Title: Gallus gallus MAP1A – Microtubule associated protein 1A [F1P3R3]

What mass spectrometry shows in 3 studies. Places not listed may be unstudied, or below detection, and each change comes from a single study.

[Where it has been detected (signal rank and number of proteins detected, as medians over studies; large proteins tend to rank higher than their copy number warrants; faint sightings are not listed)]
embryonic fibroblasts  no. 1500 of 2300 (1 study)
bursa of Fabricius (Gallus gallus with Reticuloendotheliosis virus)  no. 3200 of 5600 (1 study)

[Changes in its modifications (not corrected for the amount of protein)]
S1309 phosphorylation (F1P3R3): chicken embryos (blastoderm) | diapause (cold storage at 16 °C for about a week) vs fresh | 1.5-fold lower (n=3)
S1346 phosphorylation (F1P3R3): chicken embryos (blastoderm) | diapause (cold storage at 16 °C for about a week) vs fresh | 2-fold higher (n=3)
S1346 phosphorylation (F1P3R3): chicken embryos (blastoderm) | 4 h incubation at 37.8 °C vs diapause | 1.9-fold lower (n=3)
S1487 phosphorylation (F1P3R3): chicken embryos (blastoderm) | diapause (cold storage at 16 °C for about a week) vs fresh | 1.3-fold lower (n=3)